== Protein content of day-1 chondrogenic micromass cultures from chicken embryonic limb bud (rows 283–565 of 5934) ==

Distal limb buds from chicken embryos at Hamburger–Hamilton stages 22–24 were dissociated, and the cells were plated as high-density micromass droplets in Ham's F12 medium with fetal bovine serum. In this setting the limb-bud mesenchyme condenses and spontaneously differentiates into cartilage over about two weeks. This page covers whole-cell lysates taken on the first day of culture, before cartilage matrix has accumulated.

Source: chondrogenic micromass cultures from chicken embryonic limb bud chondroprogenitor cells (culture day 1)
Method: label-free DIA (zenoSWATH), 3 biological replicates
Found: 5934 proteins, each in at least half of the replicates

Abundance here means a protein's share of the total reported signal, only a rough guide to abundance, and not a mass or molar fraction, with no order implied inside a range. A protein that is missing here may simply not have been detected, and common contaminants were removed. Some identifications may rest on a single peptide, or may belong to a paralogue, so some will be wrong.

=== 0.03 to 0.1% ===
Gene	Description
A0A1D5NV31	RRM domain-containing protein
A0A3Q2U9R2	GST N-terminal domain-containing protein
A0A3Q3B1L2	Prefoldin subunit 6
A3RKL2	Nonhistone chromosomal protein HMG-14A
AARS	Alanine--tRNA ligase
ACAA2	Uncharacterized protein
ACAT2	Uncharacterized protein
ACO2	Aconitate hydratase, mitochondrial
ACTG2	Actin, gamma-enteric smooth muscle
ACTL6A	Uncharacterized protein
ACTR2	Actin-related protein 2
ACTR3B	Uncharacterized protein
AIMP1	tRNA-binding domain-containing protein
AK2	Adenylate kinase 2, mitochondrial
AKR1B1	Aldo_ket_red domain-containing protein
ALDH1A2	Retinal dehydrogenase 2
ALDH4A1	Multifunctional fusion protein
ANP32A	LRRcap domain-containing protein
ANXA2	Annexin
ANXA4	Annexin
AP2M1	AP-2 complex subunit mu
ARF1	Uncharacterized protein
ARF5	ADP-ribosylation factor 5
ARHGDIA	Uncharacterized protein
ARPC2	Arp2/3 complex 34 kDa subunit
ARPC3	Actin-related protein 2/3 complex subunit 3
ARPC4	Actin-related protein 2/3 complex subunit 4
ARPC5	Actin-related protein 2/3 complex subunit 5
ATP1A1	Sodium/potassium-transporting ATPase subunit alpha
ATP2A2	Calcium-transporting ATPase
ATP5D	ATP synthase F1 subunit delta
ATP5J2	ATP synthase membrane subunit f
ATP5PB	ATP synthase subunit b
ATPIF1	Uncharacterized protein
BTF3L4	Transcription factor BTF3
BUB3	WD_REPEATS_REGION domain-containing protein
BZW2	Basic leucine zipper and W2 domain-containing protein 2
CANX	Uncharacterized protein
CAP1	Adenylyl cyclase-associated protein
CAPRIN1	Cytoplasmic activation-proliferation-associated protein 1
CAPZA2	F-actin-capping protein subunit alpha
CAPZB	F-actin-capping protein subunit beta
CBX3	Uncharacterized protein
CDC37	Hsp90 chaperone protein kinase-targeting subunit
CFL2	Cofilin-2
chApex1	DNA-(apurinic or apyrimidinic site) endonuclease
CHD5	DNA helicase
CHTOP	FoP_duplication domain-containing protein
CLAPS2	AP-2 complex subunit sigma
CLIC4	GST N-terminal domain-containing protein
CNN3	Calponin
COPA	Coatomer subunit alpha
COPG2	Coatomer subunit gamma
COPS2	COP9 signalosome complex subunit 2
COX7B	Uncharacterized protein
cpsmb7	Proteasome subunit beta
cRhoA	GTP-binding protein
CRKL	Uncharacterized protein
CSDE1	Uncharacterized protein
CTBP2	Uncharacterized protein
CTBP2	Uncharacterized protein
CTH	Cystathionine gamma-lyase
CTNNA1	Uncharacterized protein
CYP51	Lanosterol 14alpha-demethylase
D0VX26	Cytochrome c
DARS	Aspartate--tRNA ligase, cytoplasmic
DDOST	Dolichyl-diphosphooligosaccharide--protein glycosyltransferase 48 kDa subunit
DHX15	RNA helicase
DKC1	H/ACA ribonucleoprotein complex subunit DKC1
DLD	Dihydrolipoyl dehydrogenase
DLST	Dihydrolipoyllysine-residue succinyltransferase component of 2-oxoglutarate dehydrogenase complex, mitochondrial
DYNC1H1	Uncharacterized protein
ECI1	Uncharacterized protein
EIF2S3	Protein-synthesizing GTPase
EIF3A	Eukaryotic translation initiation factor 3 subunit A
EIF3B	Eukaryotic translation initiation factor 3 subunit B
EIF3E	Eukaryotic translation initiation factor 3 subunit E
EIF3F	MPN domain-containing protein
EIF4B	RRM domain-containing protein
EIF4E	Uncharacterized protein
EIF4G1	Uncharacterized protein
EIF5	Eukaryotic translation initiation factor 5
ELAVL1	ELAV-like protein
EPRS	Glutamyl-tRNA synthetase
ERP29	Endoplasmic reticulum resident protein 29
ESD	S-formylglutathione hydrolase
ETF1	Eukaryotic peptide chain release factor subunit 1
ETFA	Electron transfer flavoprotein subunit alpha
F1NII6	Ribonucloprotein
FASN	3-hydroxyacyl-[acyl-carrier-protein] dehydratase
FDPS	Farnesyl pyrophosphate synthase
FH	Fumarate hydratase, mitochondrial
FIP1L1	FIP1-like 1 protein
FKBP10	Peptidylprolyl isomerase
FKBP4	Peptidylprolyl isomerase
FLNA	Uncharacterized protein
FLNB	Uncharacterized protein
FUBP1	Uncharacterized protein
FUBP1	Uncharacterized protein
FUBP3	Uncharacterized protein
FUS	RRM domain-containing protein
FYN	Tyrosine-protein kinase
GARS	Diadenosine tetraphosphate synthetase
GATD3AL1	Putative glutamine amidotransferase like class 1 domain containing 3A-like1
GLO1	Lactoylglutathione lyase
GLRX3	Uncharacterized protein
GNAI1	Guanine nucleotide-binding protein G(i) subunit alpha-2
GNB4	WD_REPEATS_REGION domain-containing protein
H1-10	H1.10 linker histone
HDGF	PWWP domain-containing protein
HK1	Hexokinase
HMGB2	High mobility group protein B2
HMGCS1	3-hydroxy-3-methylglutaryl coenzyme A synthase
HNRNPR	Uncharacterized protein
HSD17B10	Uncharacterized protein
HSD17B12	Uncharacterized protein
HSPA4L	Uncharacterized protein
HSPB1	Heat shock 27 kDa protein
HSPG	Basement membrane-specific heparan sulfate proteoglycan core protein
IDH1	Isocitrate dehydrogenase
IGF2BP1	Insulin-like growth factor 2 mRNA-binding protein 3
ILF2	DZF domain-containing protein
INTS7	Integrator complex subunit 7
ITGB1	Integrin beta
JC7	JC7
KHDRBS1	KH domain-containing protein
KRT6A	Type II alpha-keratin IIC
LBR	3-beta-hydroxysterol Delta (14)-reductase
LDHA	L-lactate dehydrogenase
LMAN2	L-type lectin-like domain-containing protein
LOC101749377	Uncharacterized protein
LOC107050492	Glutathione S-transferase
LOC107051177	RuvB-like helicase
LOC107055444	Activated RNA polymerase II transcriptional coactivator p15
LOC107057078	Aldedh domain-containing protein
LOC420039	IF rod domain-containing protein
LOC423693	RNA helicase
LRPPRC	Uncharacterized protein
LRRC59	Leucine-rich repeat-containing protein 59
LYPLA2	Abhydrolase_2 domain-containing protein
MAGOH	Protein mago nashi homolog
MARCKS	Myristoylated alanine-rich C-kinase substrate
MCM2	DNA replication licensing factor MCM2
MCM3	DNA helicase
MCM5	DNA helicase
MRPS9	Uncharacterized protein
MSN	Moesin
MYL6	Myosin light polypeptide 6
NDUFA4	Uncharacterized protein
NDUFS1	NADH-ubiquinone oxidoreductase 75 kDa subunit, mitochondrial
NOC2L	Nucleolar complex protein 2 homolog
NOLC1	LisH domain-containing protein
NOP56	Nop domain-containing protein
NOP58	Nop domain-containing protein
NPEPPS	Uncharacterized protein
NPM3	Nucleoplasmin domain-containing protein
NUDT21	Nudix hydrolase domain-containing protein
NUTF2	NTF2 domain-containing protein
NWD1	WD_REPEATS_REGION domain-containing protein
OXCT1	Succinyl-CoA:3-ketoacid-coenzyme A transferase
P22	Calcium-binding protein
PAFAH1B2	Platelet-activating factor acetylhydrolase IB subunit alpha2
PAICS	AIR carboxylase
PAPSS1	3'-phosphoadenosine-5'-phosphosulfate synthase
PARP1	
PDS5A	Sister chromatid cohesion protein PDS5 homolog A
PEBP1	Uncharacterized protein
PGD	6-phosphogluconate dehydrogenase, decarboxylating
PHB	Prohibitin
PHF5A	Uncharacterized protein
PLS3	Uncharacterized protein
PPME1	Protein phosphatase methylesterase 1
PRDX6	Peroxiredoxin-6
PREP	Prolyl endopeptidase
PRKAR1A	Uncharacterized protein
prmt1	Arginine methyltransferase 1 variant 1
PRPF19	Pre-mRNA-processing factor 19
PRPF8	MPN domain-containing protein
PSMA2	Proteasome subunit alpha type
PSMA3	Proteasome subunit alpha type
PSMA4	Proteasome subunit alpha type
PSMA7	Proteasome subunit alpha type
PSMB1	Proteasome subunit beta
PSMB3	Proteasome subunit beta
PSMC1	26S proteasome regulatory subunit 4
PSMC2	26S proteasome AAA-ATPase subunit RPT1
PSMC3	AAA domain-containing protein
PSMC5	AAA domain-containing protein
PSMC6	AAA domain-containing protein
PSMD11	PCI domain-containing protein
PSMD12	PCI domain-containing protein
PSMD14	26S proteasome regulatory subunit RPN11
PSMD2	26S proteasome non-ATPase regulatory subunit 2
PSMD3	PCI domain-containing protein
PSMD7	MPN domain-containing protein
PSME3	Proteasome activator complex subunit 3
Q45KQ2	Aggrecan promoter binding protein
Q6TXK8	Growth-related translationally-controlled tumor protein
Q90WF1	Filamin
Q90XD9	Staphylococcal nuclease domain-containing protein 1
QARS	Glutaminyl-tRNA synthetase
RAB10	Ras-related protein Rab-10
RAB1B	Uncharacterized protein
RAB2A	Ras-related protein Rab-2A
RAB41	Uncharacterized protein
RALA	Small monomeric GTPase
RANBP1	RanBD1 domain-containing protein
RANBP6	TOG domain-containing protein
RAP1A	Uncharacterized protein
RBM12	Uncharacterized protein
RBMXL3	Uncharacterized protein
RCJMB04_11e7	26S proteasome non-ATPase regulatory subunit 5
RCJMB04_14b8	Protein arginine N-methyltransferase 5
RCJMB04_14f6	HABP4_PAI-RBP1 domain-containing protein
RCJMB04_24a4	GOLD domain-containing protein
RCJMB04_2o24	Seryl-tRNA synthetase
RCJMB04_2p9	Ribonucleoside-diphosphate reductase
RHOGL	Transcription initiation factor TFIID subunit
RNH1	Ribonuclease inhibitor
RNPS1	RRM domain-containing protein
RPS24	40S ribosomal protein S24
RSL1D1	Uncharacterized protein
RTCB	RNA-splicing ligase RtcB homolog
RUVBL1	RuvB-like helicase
SAE1	ThiF domain-containing protein
SAR1A	Uncharacterized protein
SARNP	SAP domain-containing protein
SCP2	Acetyl-CoA C-myristoyltransferase
SEC61A1	Plug_translocon domain-containing protein
SEC61B	Protein transport protein Sec61 subunit beta
SF3A3	Matrin-type domain-containing protein
SF3B1	SF3b1 domain-containing protein
SF3B3	Uncharacterized protein
SMARCC1	Uncharacterized protein
SMC1B	Structural maintenance of chromosomes protein
SNRPB2	Uncharacterized protein
SNRPD1	Small nuclear ribonucleoprotein Sm D1
SNRPD2	Small nuclear ribonucleoprotein Sm D2
SOD1	Superoxide dismutase
SRSF5A	Serine/arginine-rich splicing factor 5a
SSB	Uncharacterized protein
STT3A	Dolichyl-diphosphooligosaccharide--protein glycotransferase
SUMO1	Small ubiquitin-related modifier 1
TDRD7	Tudor domain-containing protein 7
TOP2A	DNA topoisomerase 2
TPM3	Uncharacterized protein
TPM3	Uncharacterized protein
TRA2B	Transformer-2 beta
TXNL1	PITH domain-containing protein
U2AF2	U2 snRNP auxiliary factor large subunit
UBA52	60S ribosomal protein L40
UBE2D2	UBC core domain-containing protein
UBE2N	UBC core domain-containing protein
UBE2V1	Ubiquitin-conjugating enzyme E2 variant 1
UQCRC1	Uncharacterized protein
UQCRC2	Uncharacterized protein
URP	Nuclear calmodulin-binding protein
USP5	Ubiquitin carboxyl-terminal hydrolase
VAPA	MSP domain-containing protein
VDAC3	Voltage-dependent anion-selective channel protein 3
vinculin	Metavinculin
WDR1	WD repeat-containing protein 1
YBX1	CSD domain-containing protein
YWHAG	14-3-3 protein gamma
YWHAH	14_3_3 domain-containing protein

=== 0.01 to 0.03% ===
Gene	Protein
ACP1	Low molecular weight cytosolic acid phosphatase
AKR1E2	Aldo_ket_red domain-containing protein
ARHGAP1	Uncharacterized protein
CAND1	TIP120 domain-containing protein
CDK1	Cyclin-dependent kinase 1
CNN2	Calponin
EFTUD2	116 kDa U5 small nuclear ribonucleoprotein component
HADH	Uncharacterized protein
HSDL2	SCP2 domain-containing protein
HYOU1	Hypoxia up-regulated protein 1
LCP1	Uncharacterized protein
NDUFA8	NADH dehydrogenase [ubiquinone] 1 alpha subcomplex subunit 8
Q7LZ78	Calcimedin, 32K
RCJMB04_34k20	FERM domain-containing protein
RCJMB04_9n22	UBC core domain-containing protein
SEC61A1	Plug_translocon domain-containing protein
USP14	Ubiquitin carboxyl-terminal hydrolase
XPO1	Importin N-terminal domain-containing protein